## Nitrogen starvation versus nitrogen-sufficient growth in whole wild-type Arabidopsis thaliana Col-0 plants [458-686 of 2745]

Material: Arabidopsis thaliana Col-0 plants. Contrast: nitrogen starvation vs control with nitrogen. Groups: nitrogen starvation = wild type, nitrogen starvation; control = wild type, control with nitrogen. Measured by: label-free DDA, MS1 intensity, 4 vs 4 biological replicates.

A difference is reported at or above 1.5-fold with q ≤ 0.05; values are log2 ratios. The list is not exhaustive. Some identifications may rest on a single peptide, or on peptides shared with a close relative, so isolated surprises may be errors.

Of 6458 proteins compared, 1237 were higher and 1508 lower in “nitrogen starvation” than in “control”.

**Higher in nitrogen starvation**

| gene | protein id | name | log2 fold change | same direction in | q |
| --- | --- | --- | --- | --- | --- |
| At1g61730 | Q9SYA9 | Probable transcription factor At1g61730 | +2.1 | 4/4 | 0.01 |
| ABCB4 | O80725 | ABC transporter B family member 4 | +2.1 | 4/4 | 0.0002 |
| At2g41380 | AT2G41380 | (thale cress) hypothetical protein | +2.1 | 4/4 | 4e-05 |
| At5g23840 | AT5G23840 | MD-2-related lipid-recognition domain-containing protein | +2.1 | 4/4 | 0.01 |
| MYOB6 | F4HVS6 | Probable myosin-binding protein 6 | +2.1 | 4/4 | 0.0001 |
| PER42 | Q9SB81 | Peroxidase 42 | +2.1 | 4/4 | 8e-05 |
| BBR | Q9LT17 | E3 ubiquitin ligase BIG BROTHER-related | +2.1 | 4/4 | 0.003 |
| At4g13180 | AT4G13180 | Uncharacterized protein | +2.1 | 4/4 | 2e-06 |
| AGD2 | Q84M96 | Probable aldo-keto reductase 2 | +2.0 | 4/4 | 1e-06 |
| UGT76C4 | Q9FI98 | UDP-glycosyltransferase 76C4 | +2.0 | 4/4 | 0.0004 |
| FLA16 | Q8RWC5 | Fasciclin-like arabinogalactan protein 16 | +2.0 | 4/4 | 2e-05 |
| AHL24 | O49662 | AT-hook motif nuclear-localized protein 24 | +2.0 | 4/4 | 0.0007 |
| TRX9 | Q9C9Y6 | Thioredoxin H9 | +2.0 | 4/4 | 0.0004 |
| ENT1 | Q8VXY7 | Equilibrative nucleotide transporter 1 | +2.0 | 4/4 | 0.0003 |
| At3g47200 | Q9SD53 | UPF0481 protein At3g47200 | +2.0 | 4/4 | 0.0003 |
| JAL44 | Q9FFW6 | Jacalin-related lectin 44 | +2.0 | 4/4 | 0.04 |
| At3g55020 | AT3G55020 | Ypt/Rab-GAP domain of gyp1p superfamily protein | +2.0 | 4/4 | 5e-05 |
| RABC2A | O49841 | Ras-related protein RABC2a | +2.0 | 4/4 | 0.0006 |
| At3g05730 | Q9M9M3 | Defensin-like protein 205 | +2.0 | 4/4 | 0.008 |
| At3g51350 | AT3G51350 | Eukaryotic aspartyl protease family protein | +2.0 | 4/4 | 6e-05 |
| At3g06035 | Q84MC0 | Uncharacterized GPI-anchored protein At3g06035 | +2.0 | 4/4 | 5e-06 |
| PUX11 | Q9ZW74 | Plant UBX domain-containing protein 11 | +2.0 | 4/4 | 0.0001 |
| At1g35190 | AT1G35190 | Fe2OG dioxygenase domain-containing protein | +2.0 | 4/4 | 9e-05 |
| At5g15690 | AT5G15690 | Zinc ion binding protein | +2.0 | 4/4 | 9e-05 |
| GSTU9 | Q9FUT0 | Glutathione S-transferase U9 | +2.0 | 4/4 | 6e-06 |
| GLL22 | Q1H583 | GDSL esterase/lipase 22 | +2.0 | 4/4 | 0.0001 |
| At1g73090 | AT1G73090 | Uncharacterized protein At1g73090 | +2.0 | 4/4 | 0.0003 |
| SOT8 | Q9FX56 | Cytosolic sulfotransferase 8 | +2.0 | 4/4 | 5e-06 |
| BAM5 | P25853 | Beta-amylase 5 | +2.0 | 4/4 | 0.002 |
| PP16-2 | Q9C8S6 | 16 kDa phloem protein 2 | +2.0 | 4/4 | 4e-05 |
| ISA3 | Q9M0S5 | Isoamylase 3, chloroplastic | +1.9 | 4/4 | 2e-06 |
| RABF1 | Q9CB01 | Ras-related protein RABF1 | +1.9 | 4/4 | 8e-05 |
| At1g14960 | AT1G14960 | (thale cress) hypothetical protein | +1.9 | 4/4 | 2e-05 |
| VHA-E3 | P0CAN7 | V-type proton ATPase subunit E3 | +1.9 | 4/4 | 0.0004 |
| At3g07090 | AT3G07090 | AT3G07090 protein | +1.9 | 4/4 | 4e-06 |
| AT3G61990.1 | AT3G61990.1 | O-MTase family 3 protein | +1.9 | 4/4 | 2e-05 |
| At2g22795 | AT2G22795 | Uncharacterized protein | +1.9 | 4/4 | 0.0005 |
| SCPL48 | Q56WF8 | Serine carboxypeptidase-like 48 | +1.9 | 4/4 | 2e-06 |
| TOC132 | Q9SLF3 | Translocase of chloroplast 132, chloroplastic | +1.9 | 4/4 | 0.02 |
| AIH | Q8GWW7 | Agmatine deiminase | +1.9 | 4/4 | 0.0002 |
| DSK2B | Q9SII8 | Ubiquitin domain-containing protein DSK2b | +1.9 | 4/4 | 0.05 |
| URE | Q9SR52 | Urease | +1.9 | 4/4 | 2e-05 |
| JAL9 | F4IB95 | Jacalin-related lectin 9 | +1.9 | 4/4 | 0.008 |
| PILS6 | Q9LZN2 | Protein PIN-LIKES 6 | +1.9 | 3/3 | 0.01 |
| GSTU14 | Q9FUT1 | Glutathione S-transferase U14 | +1.9 | 4/4 | 0.0002 |
| At5g19240 | Q84VZ5 | Uncharacterized GPI-anchored protein At5g19240 | +1.9 | 4/4 | 0.0001 |
| SMT3 | Q94JS4 | 24-methylenesterol C-methyltransferase 3 | +1.9 | 4/4 | 2e-05 |
| AHL23 | O23620 | AT-hook motif nuclear-localized protein 23 | +1.9 | 4/4 | 0.002 |
| AT4G36420.1 | AT4G36420.1 |  | +1.9 | 4/4 | 6e-06 |
| UGT74E2 | Q9SYK9 | UDP-glycosyltransferase 74E2 | +1.8 | 4/4 | 3e-05 |
| NAS3 | O80483 | Nicotianamine synthase 3 | +1.8 | 4/4 | 0.0008 |
| At4g05090 | Q9M0Y6 | Putative 3'(2'),5'-bisphosphate nucleotidase, mitochondrial | +1.8 | 4/4 | 0.0003 |
| PER27 | Q43735 | Peroxidase 27 | +1.8 | 4/4 | 0.0007 |
| AGD5 | Q9FL69 | ADP-ribosylation factor GTPase-activating protein AGD5 | +1.8 | 4/4 | 7e-07 |
| UGT79B2 | Q9T080 | UDP-glycosyltransferase 79B2 | +1.8 | 4/4 | 3e-06 |
| At2g21640 | AT2G21640 | Marker for oxidative stress response protein | +1.8 | 4/4 | 0.0001 |
| CML42 | Q9SVG9 | Calcium-binding protein CML42 | +1.8 | 4/4 | 0.0002 |
| At5g19050 | AT5G19050 | Uncharacterized protein | +1.8 | 4/4 | 6e-05 |
| HST | Q9FI78 | Shikimate O-hydroxycinnamoyltransferase | +1.8 | 4/4 | 2e-07 |
| OPR2 | Q8GYB8 | 12-oxophytodienoate reductase 2 | +1.8 | 4/4 | 8e-06 |
| BGLU18 | Q9SE50 | Beta-D-glucopyranosyl abscisate beta-glucosidase | +1.8 | 4/4 | 3e-05 |
| PER3 | O23044 | Peroxidase 3 | +1.8 | 4/4 | 0.001 |
| MEE23 | O64743 | Monolignol oxidoreductase AtBBE-like 15 | +1.8 | 4/4 | 0.002 |
| EDS1 | Q9SU72 | Protein EDS1 | +1.8 | 4/4 | 9e-06 |
| At1g56140 | C0LGH3 | Probable LRR receptor-like serine/threonine-protein kinase At1g56140 | +1.8 | 4/4 | 0.0001 |
| At2g23540 | O80470 | GDSL esterase/lipase At2g23540 | +1.8 | 4/4 | 6e-05 |
| UGT71C3 | Q9LML7 | UDP-glycosyltransferase 71C3 | +1.8 | 4/4 | 3e-05 |
| At3g03500 | AT3G03500 | (thale cress) hypothetical protein | +1.8 | 4/4 | 0.0008 |
| CYP79F1 | Q949U1 | Dihomomethionine N-hydroxylase | +1.8 | 4/4 | 0.002 |
| At3g25290 | Q9LSE7 | Cytochrome b561 and DOMON domain-containing protein At3g25290 | +1.8 | 4/4 | 0.0002 |
| OPR1 | Q8LAH7 | 12-oxophytodienoate reductase 1 | +1.8 | 4/4 | 8e-07 |
| SYD | F4IHS2 | Chromatin structure-remodeling complex protein SYD | +1.8 | 4/4 | 0.0003 |
| PES1 | Q9ZVN2 | Phytyl ester synthase 1, chloroplastic | +1.8 | 4/4 | 0.002 |
| SQS1 | P53799 | Squalene synthase 1 | +1.8 | 4/4 | 0.04 |
| DWA2 | Q6NPN9 | WD repeat-containing protein DWA2 | +1.8 | 4/4 | 0.002 |
| ICR3 | Q9LSS5 | Interactor of constitutive active ROPs 3 | +1.8 | 4/4 | 2e-05 |
| At3g51330 | AT3G51330 | Eukaryotic aspartyl protease family protein | +1.7 | 4/4 | 0.0001 |
| At4g22000 | AT4G22000 | (thale cress) hypothetical protein | +1.7 | 4/4 | 3e-06 |
| At4g27900 | AT4G27900 | CCT motif family protein | +1.7 | 4/4 | 0.0001 |
| STR18 | Q9FKW8 | Thiosulfate sulfurtransferase 18 | +1.7 | 4/4 | 8e-06 |
| AT1G70490.2 | AT1G70490.2 |  | +1.7 | 4/4 | 0.0001 |
| CHI-B | P19171 | Basic endochitinase B | +1.7 | 4/4 | 5e-07 |
| AT3G25830.1 | AT3G25830.1 | terpene synthase-like sequence-1,8-cineole | +1.7 | 4/4 | 0.0006 |
| SWEETIE | F4HRS2 | Protein SWEETIE | +1.7 | 4/4 | 0.0006 |
| NDA1 | Q8GWA1 | Internal alternative NAD(P)H-ubiquinone oxidoreductase A1, mitochondrial | +1.7 | 4/4 | 0.0003 |
| At1g19110 | AT1G19110 | Inter-alpha-trypsin inhibitor heavy chain-like protein | +1.7 | 4/4 | 0.0007 |
| At2g18900 | AT2G18900 | Uncharacterized protein At2g18900 | +1.7 | 4/4 | 0.004 |
| At2g38180 | O80443 | GDSL esterase/lipase At2g38180 | +1.7 | 4/4 | 0.01 |
| At5g16730 | Q9LFE4 | WEB family protein At5g16730, chloroplastic | +1.7 | 4/4 | 2e-05 |
| At4g36750 | O23207 | Probable NAD(P)H dehydrogenase (quinone) FQR1-like 2 | +1.7 | 4/4 | 3e-05 |
| SCYL2B | Q9C9H8 | SCY1-like protein 2 B | +1.7 | 4/4 | 0.01 |
| TOPP1 | P30366 | Serine/threonine-protein phosphatase PP1 isozyme 1 | +1.7 | 4/4 | 0.0009 |
| At2g15220 | AT2G15220 | Plant basic secretory protein (BSP) family protein | +1.7 | 4/4 | 0.004 |
| AT3G54200.1 | AT3G54200.1 |  | +1.7 | 4/4 | 0.0001 |
| LTPG5 | Q9LJ86 | Non-specific lipid transfer protein GPI-anchored 5 | +1.7 | 4/4 | 0.001 |
| At1g66800 | AT1G66800 | NAD(P)-binding Rossmann-fold superfamily protein | +1.7 | 4/4 | 3e-06 |
| HMGS | P54873 | Hydroxymethylglutaryl-CoA synthase | +1.7 | 4/4 | 2e-07 |
| GCL1 | Q9FJN7 | LanC-like protein GCL1 | +1.7 | 4/4 | 0.0001 |
| ENODL9 | Q9LJU1 | Early nodulin-like protein 9 | +1.7 | 4/4 | 0.0007 |
| CDC48D | Q9SCN8 | Cell division control protein 48 homolog D | +1.7 | 4/4 | 7e-05 |
| At2g47010 | AT2G47010 | Calcium/calcium/calmodulin-dependent Serine/Threonine-kinase | +1.7 | 4/4 | 0.03 |
| At4g03020 | AT4G03020 | Transducin family protein | +1.7 | 4/4 | 0.005 |
| At2g01630 | Q9ZU91 | Glucan endo-1,3-beta-glucosidase 3 | +1.7 | 4/4 | 0.001 |
| SRF7 | Q9LUL4 | Protein STRUBBELIG-RECEPTOR FAMILY 7 | +1.7 | 4/4 | 0.0005 |
| At1g22440 | Q9SK87 | Alcohol dehydrogenase-like 2 | +1.7 | 4/4 | 2e-06 |
| At2g16790 | Q9SLE0 | Gluconokinase | +1.7 | 4/4 | 0.002 |
| At1g15410 | AT1G15410 | Uncharacterized protein At1g15410 | +1.7 | 4/4 | 0.01 |
| PEP7 | P0C1T5 | Elicitor peptide 7 | +1.7 | 4/4 | 0.0002 |
| SBT1.4 | Q9LVJ1 | Subtilisin-like protease SBT1.4 | +1.6 | 4/4 | 2e-06 |
| At3g13830 | Q9LRW4 | Putative F-box protein At3g13830 | +1.6 | 4/4 | 0.002 |
| RABA5D | Q9SIP0 | Ras-related protein RABA5d | +1.6 | 4/4 | 0.001 |
| ADT5 | Q9FNJ8 | Arogenate dehydratase 5, chloroplastic | +1.6 | 4/4 | 2e-06 |
| AVT6A | Q9LI61 | Amino acid transporter AVT6A | +1.6 | 4/4 | 0.002 |
| At2g12400 | AT2G12400 | Uncharacterized protein At2g12400 | +1.6 | 4/4 | 0.0004 |
| AIR12 | Q94BT2 | Auxin-induced in root cultures protein 12 | +1.6 | 4/4 | 1e-06 |

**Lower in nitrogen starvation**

| gene | protein id | protein name | log2 fold change | same direction in | q |
| --- | --- | --- | --- | --- | --- |
| At4g32260 | AT4G32260 | PIGMENT DEFECTIVE 334 | -2.8 | 4/4 | 0.0002 |
| GET3B | A1L4Y1 | ATPase GET3B | -2.8 | 4/4 | 9e-06 |
| CDSP32 | Q9SGS4 | Thioredoxin-like protein CDSP32, chloroplastic | -2.8 | 4/4 | 4e-06 |
| VOZ2 | Q9SLB9 | Transcription factor VOZ2 | -2.8 | 4/4 | 1e-05 |
| At4g37920 | Q84WN0 | Uncharacterized protein At4g37920 | -2.8 | 4/4 | 0.003 |
| SSL4 | Q9SD07 | Protein STRICTOSIDINE SYNTHASE-LIKE 4 | -2.8 | 4/4 | 0.005 |
| NADK2 | Q9C5W3 | NAD kinase 2, chloroplastic | -2.8 | 4/4 | 0.01 |
| REC2 | F4JKH6 | Protein REDUCED CHLOROPLAST COVERAGE 2 | -2.7 | 4/4 | 3e-08 |
| THRRS | O04630 | Threonine--tRNA ligase, mitochondrial 1 | -2.7 | 4/4 | 4e-07 |
| EX2 | Q94AT5 | Protein EXECUTER 2, chloroplastic | -2.7 | 3/3 | 0.0009 |
| AT1G05240.1 | AT1G05240.1 | Pathogenesis related 9 | -2.7 | 4/4 | 2e-05 |
| SLK3 | F4JT98 | Probable transcriptional regulator SLK3 | -2.7 | 4/4 | 2e-06 |
| PHT2-1 | Q38954 | Inorganic phosphate transporter 2-1, chloroplastic | -2.7 | 4/4 | 0.0001 |
| At1g72640 | AT1G72640 | At1g72640 | -2.7 | 4/4 | 0.009 |
| At5g19750 | AT5G19750 | Peroxisomal membrane 22 kDa (Mpv17/PMP22) family protein | -2.7 | 4/4 | 0.004 |
| FAD6 | P46312 | Omega-6 fatty acid desaturase, chloroplastic | -2.7 | 4/4 | 0.0003 |
| RHON1 | Q94K75 | Rho-N domain-containing protein 1, chloroplastic | -2.7 | 4/4 | 2e-06 |
| FTSH12 | Q9SAJ3 | ATP-dependent zinc metalloprotease FTSH 12, chloroplastic | -2.7 | 4/4 | 0.0002 |
| RH37 | Q84W89 | DEAD-box ATP-dependent RNA helicase 37 | -2.7 | 4/4 | 5e-06 |
| NAA10 | Q9FKI4 | N-terminal acetyltransferase A complex catalytic subunit NAA10 | -2.7 | 4/4 | 1e-06 |
| PDS | Q07356 | 15-cis-phytoene desaturase, chloroplastic/chromoplastic | -2.7 | 4/4 | 0.0002 |
| STR11 | Q0WWT7 | Rhodanese-like domain-containing protein 11, chloroplastic | -2.7 | 4/4 | 2e-05 |
| rpoC2 | P56764 | DNA-directed RNA polymerase subunit beta'' | -2.7 | 4/4 | 7e-06 |
| SNAT2 | Q9C666 | GCN5-related N-acetyltransferase 1, chloroplastic | -2.7 | 3/3 | 0.01 |
| At4g09040 | AT4G09040 | Uncharacterized protein AT4g09040 | -2.6 | 4/4 | 7e-06 |
| AT3G28290.1 | AT3G28290.1 |  | -2.6 | 4/4 | 3e-06 |
| At5g38660 | AT5G38660 | ACCLIMATION OF PHOTOSYNTHESIS TO ENVIRONMENT | -2.6 | 3/3 | 0.02 |
| RH51 | Q9LIH9 | DEAD-box ATP-dependent RNA helicase 51 | -2.6 | 4/4 | 2e-05 |
| AT1G17100.1 | AT1G17100.1 | cytosolic heme (tetrapyrrole) binding protein 1, haem-binding protein 1 | -2.6 | 4/4 | 7e-07 |
| At2g14880 | AT2G14880 | DM2 domain-containing protein | -2.6 | 4/4 | 2e-06 |
| RS41 | P92966 | Serine/arginine-rich splicing factor RS41 | -2.6 | 4/4 | 0.0004 |
| NOP5-1 | O04658 | Probable nucleolar protein 5-1 | -2.6 | 4/4 | 5e-06 |
| At3g61490 | AT3G61490 | Polygalacturonase Clade F 9 | -2.6 | 4/4 | 0.0001 |
| At4g23540 | AT4G23540 | ARM repeat superfamily protein | -2.6 | 4/4 | 0.004 |
| CS26 | O22682 | S-sulfo-L-cysteine synthase (O-acetyl-L-serine-dependent), chloroplastic | -2.6 | 4/4 | 3e-06 |
| HHL1 | Q8LDL0 | Protein HHL1, chloroplastic | -2.6 | 4/4 | 5e-06 |
| At1g49750 | AT1G49750 | At1g49750 | -2.6 | 4/4 | 4e-05 |
| P67 | Q8GWE0 | Pentatricopeptide repeat-containing protein At4g16390, chloroplastic | -2.6 | 4/4 | 1e-06 |
| KAT1 | Q8LF48 | 3-ketoacyl-CoA thiolase 1, peroxisomal | -2.6 | 4/4 | 5e-05 |
| SPT16 | O82491 | FACT complex subunit SPT16 | -2.6 | 4/4 | 0.0008 |
| PTAC12 | F4IHY7 | Protein PLASTID TRANSCRIPTIONALLY ACTIVE 12, chloroplastic | -2.6 | 4/4 | 0.0002 |
| RFC5 | Q9CAQ8 | Replication factor C subunit 5 | -2.6 | 3/3 | 3e-05 |
| AT2G32180.1 | AT2G32180.1 | plastid transcriptionally active 18 | -2.6 | 4/4 | 5e-06 |
| CFM3A | F4J2U9 | CRM-domain containing factor CFM3A, chloroplastic/mitochondrial | -2.6 | 3/3 | 0.0002 |
| rpoC1 | P56763 | DNA-directed RNA polymerase subunit beta' | -2.6 | 4/4 | 7e-06 |
| At1g08880 | O04848 | Probable histone H2AXa | -2.5 | 4/4 | 0.0008 |
| At3g10405 | AT3G10405 | At3g10405 | -2.5 | 4/4 | 1e-05 |
| EXL4 | Q9FY71 | Protein EXORDIUM-like 4 | -2.5 | 4/4 | 3e-06 |
| FDC1 | O23344 | Ferredoxin C 1, chloroplastic | -2.5 | 3/3 | 0.0004 |
| At3g10020 | AT3G10020 | HYPOXIA RESPONSE UNKNOWN PROTEIN 26 | -2.5 | 4/4 | 8e-05 |
| NRPA1 | Q9SVY0 | DNA-directed RNA polymerase I subunit 1 | -2.5 | 2/2 | 0.03 |
| ycf2-A | P56786 | Protein Ycf2 | -2.5 | 3/3 | 0.04 |
| RNC1 | Q9SZV0 | Ribonuclease III domain-containing protein RNC1, chloroplastic | -2.5 | 3/3 | 1e-05 |
| At2g35820 | AT2G35820 | Uncharacterized protein At2g35820 | -2.5 | 4/4 | 4e-05 |
| At3g27180 | AT3G27180 | At3g27180 | -2.5 | 2/2 | 6e-05 |
| CP33 | Q39061 | RNA-binding protein CP33, chloroplastic | -2.5 | 4/4 | 0.0002 |
| At1g04800 | AT1G04800 | At1g04800 | -2.5 | 4/4 | 4e-05 |
| SEC10a | X5JA13 | Exocyst complex component SEC10a | -2.5 | 4/4 | 3e-07 |
| DDR4 | F4IDY7 | DDT domain-containing protein DDR4 | -2.5 | 4/4 | 0.007 |
| At5g15320 | AT5G15320 | ATP synthase E chain | -2.5 | 4/4 | 0.0001 |
| At5g23390 | AT5G23390 | AT5g23390/T32G24_2 | -2.5 | 4/4 | 0.0006 |
| CRTISO | Q9M9Y8 | Prolycopene isomerase, chloroplastic | -2.5 | 2/2 | 0.03 |
| PORB | P21218 | Protochlorophyllide reductase B, chloroplastic | -2.5 | 4/4 | 6e-06 |
| CKL7 | Q9FFH8 | Casein kinase 1-like protein 7 | -2.5 | 3/3 | 0.02 |
| THIC | O82392 | Phosphomethylpyrimidine synthase, chloroplastic | -2.5 | 4/4 | 6e-07 |
| AGT1 | Q56YA5 | Serine--glyoxylate aminotransferase | -2.5 | 4/4 | 0.0001 |
| At1g21480 | AT1G21480 | Exostosin family protein | -2.5 | 4/4 | 0.0006 |
| LCAT4 | Q71N54 | Lecithin-cholesterol acyltransferase-like 4 | -2.5 | 4/4 | 0.0006 |
| At3g09925 | AT3G09925 | Pollen Ole e 1 allergen and extensin family protein | -2.5 | 3/3 | 0.0001 |
| SSL10 | Q4V3D9 | Protein STRICTOSIDINE SYNTHASE-LIKE 10 | -2.5 | 4/4 | 2e-05 |
| At5g65840 | AT5G65840 | Thioredoxin superfamily protein | -2.5 | 4/4 | 0.007 |
| At2g18770 | AT2G18770 | Signal recognition particle receptor subunit beta | -2.5 | 4/4 | 0.01 |
| THO5B | F4K4J0 | THO complex subunit 5B | -2.4 | 3/3 | 0.002 |
| CHLP | Q9CA67 | Geranylgeranyl diphosphate reductase, chloroplastic | -2.4 | 4/4 | 2e-06 |
| XRN2 | Q9FQ02 | 5'-3' exoribonuclease 2 | -2.4 | 4/4 | 0.0007 |
| At2g29300 | Q42182 | Tropinone reductase homolog At2g29300 | -2.4 | 4/4 | 0.001 |
| RECG1 | F4INA9 | ATP-dependent DNA helicase homolog RECG1, chloroplastic/mitochondrial | -2.4 | 4/4 | 0.0004 |
| At1g17220 | Q9SHI1 | Translation initiation factor IF-2, chloroplastic | -2.4 | 4/4 | 4e-06 |
| At3g46630 | AT3G46630 | Uncharacterized protein | -2.4 | 4/4 | 0.0001 |
| At3g48250 | Q9STK5 | Pentatricopeptide repeat-containing protein At3g48250, chloroplastic | -2.4 | 4/4 | 0.0007 |
| At2g20020 | Q9SL79 | CRS2-associated factor 1, chloroplastic | -2.4 | 4/4 | 0.0002 |
| DRMH1 | P93017 | Dormancy-associated protein homolog 1 | -2.4 | 3/3 | 2e-05 |
| IF3-2 | O82234 | Translation initiation factor IF3-2, chloroplastic | -2.4 | 4/4 | 3e-06 |
| BGAL1 | Q9SCW1 | Beta-galactosidase 1 | -2.4 | 4/4 | 2e-07 |
| GRP23 | Q9SY69 | Pentatricopeptide repeat-containing protein At1g10270 | -2.4 | 4/4 | 8e-06 |
| PTAC6 | Q9XI19 | PLASTID TRANSCRIPTIONALLY ACTIVE protein 6, chloroplastic | -2.4 | 4/4 | 6e-07 |
| At4g40050 | AT4G40050 | Signal transducer, putative (DUF3550/UPF0682) | -2.4 | 2/2 | 0.0005 |
| At2g15420 | AT2G15420 | Myosin heavy chain-like protein | -2.4 | 4/4 | 0.01 |
| AT3G13180.1 | AT3G13180.1 | tRNA methyltransferase 4e | -2.4 | 3/3 | 0.0002 |
| YAO | Q9M0V4 | U3 snoRNP-associated protein-like YAO | -2.4 | 3/3 | 0.0001 |
| EMB2750 | Q9SQU6 | Pentatricopeptide repeat-containing protein At3g06430, chloroplastic | -2.4 | 4/4 | 8e-06 |
| NUDT27 | Q9FNH4 | Nudix hydrolase 27, chloroplastic | -2.4 | 2/2 | 0.01 |
| CBF5 | Q9LD90 | H/ACA ribonucleoprotein complex subunit 4 | -2.4 | 4/4 | 3e-05 |
| At3g20820 | AT3G20820 | Leucine-rich repeat-containing N-terminal plant-type domain-containing protein | -2.4 | 4/4 | 2e-05 |
| EXPA11 | Q9LNU3 | Expansin-A11 | -2.4 | 2/2 | 0.0001 |
| ndhM | Q2V2S7 | NAD(P)H-quinone oxidoreductase subunit M, chloroplastic | -2.4 | 3/3 | 0.0001 |
| At3g62120 | Q9M1R2 | Proline--tRNA ligase, cytoplasmic | -2.4 | 4/4 | 7e-07 |
| At3g09210 | AT3G09210 | plastid transcriptionally active 13 | -2.4 | 2/2 | 0.0002 |
| GLUTRBP | Q9LU39 | Glutamyl-tRNA reductase-binding protein, chloroplastic | -2.4 | 4/4 | 0.0003 |
| RFC3 | Q8VXX4 | Replication factor C subunit 3 | -2.4 | 4/4 | 0.002 |
| FOLB2 | Q9FM54 | Dihydroneopterin aldolase 2 | -2.4 | 4/4 | 0.001 |
| TOPP6 | P48486 | Serine/threonine-protein phosphatase PP1 isozyme 6 | -2.4 | 4/4 | 0.002 |
| At5g10070 | AT5G10070 | 18S rRNA aminocarboxypropyltransferase | -2.4 | 4/4 | 0.0001 |
| At1g10490 | Q9XIK4 | RNA cytidine acetyltransferase 1 | -2.3 | 4/4 | 0.0006 |
| CML27 | Q9LE22 | Probable calcium-binding protein CML27 | -2.3 | 4/4 | 4e-06 |
| AT1G25260.1 | AT1G25260.1 | REDUCED POLLEN NUMBER 1, REDUCED POLLEN NUMBER | -2.3 | 4/4 | 0.0008 |
| RNR1 | Q6NQJ6 | Ribonuclease II, chloroplastic/mitochondrial | -2.3 | 4/4 | 0.001 |
| At2g43610 | O22842 | Endochitinase At2g43610 | -2.3 | 4/4 | 0.0005 |
| TH2 | F4KFT7 | Bifunctional TH2 protein, mitochondrial | -2.3 | 4/4 | 1e-07 |
| At2g25670 | AT2G25670 | (thale cress) hypothetical protein | -2.3 | 4/4 | 0.0004 |
| PIP2-3 | P30302 | Aquaporin PIP2-3 | -2.3 | 4/4 | 0.0001 |
| CITRX | Q9M7X9 | Thioredoxin-like protein CITRX, chloroplastic | -2.3 | 4/4 | 2e-06 |
| PGR5 | Q9SL05 | Protein PROTON GRADIENT REGULATION 5, chloroplastic | -2.3 | 4/4 | 0.0001 |
| At5g39590 | AT5G39590 | oxidation resistance 5 | -2.3 | 4/4 | 5e-05 |